Title: Uncharacterized protein (PF3D7_1108100) in Plasmodium falciparum [Q8IIS1]

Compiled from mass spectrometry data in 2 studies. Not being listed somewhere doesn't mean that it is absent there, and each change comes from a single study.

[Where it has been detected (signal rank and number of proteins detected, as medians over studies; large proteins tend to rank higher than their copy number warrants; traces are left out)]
- stage V gametocytes | #880 of 2300 (1 study)
- cultured cells | #1700 of 4100 (1 study)
- gametocytes | #2900 of 4300 (1 study)

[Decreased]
- Plasmodium falciparum gametocytes in cultured human red blood cells; GD1 knockout vs wild type, day 3: 2.7× (n=5)
- Plasmodium falciparum gametocytes in cultured human red blood cells; GD1 knockout vs wild type, day 5: 4× (n=5)